## Arabidopsis thaliana EMB3135 (Harpin-induced protein)

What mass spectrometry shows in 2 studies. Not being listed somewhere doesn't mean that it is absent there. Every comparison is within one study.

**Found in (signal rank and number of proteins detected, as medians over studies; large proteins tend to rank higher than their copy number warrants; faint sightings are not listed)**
* whole plant; rank 6300 of 10000 (1 study)

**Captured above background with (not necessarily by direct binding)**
* CASP1-TurboID vs cytosolic TurboID [streptavidin pull-downs from roots of Arabidopsis thaliana seedlings fed biotin]: quantified only in CASP1-TurboID (n=3)
* CASP1-TurboID vs plasma membrane TurboID (SYP122) [streptavidin pull-downs from roots of Arabidopsis thaliana seedlings fed biotin]: quantified only in CASP1-TurboID (n=3)